EIF2B2 (Uncharacterized protein) in Gallus gallus

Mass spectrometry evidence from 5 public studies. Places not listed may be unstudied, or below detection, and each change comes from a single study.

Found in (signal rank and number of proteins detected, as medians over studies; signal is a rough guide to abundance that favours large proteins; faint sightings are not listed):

DT40 cells; rank 1600 of 5100 (2 studies, 1600 to 1700)
midbrain; rank 1800 of 5800 (1 study)
chondrogenic micromass culture; rank 2000 of 5900 (1 study)
brain; rank 3200 of 6300 (1 study)

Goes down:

chondrogenic micromass cultures from chicken embryonic limb bud chondroprogenitor cells; day 15 vs day 1 of chondrogenic culture: 1.9x (n=3)
chondrogenic micromass cultures from chicken embryonic limb bud chondroprogenitor cells; day 6 vs day 1 of chondrogenic culture: 1.7x (n=3)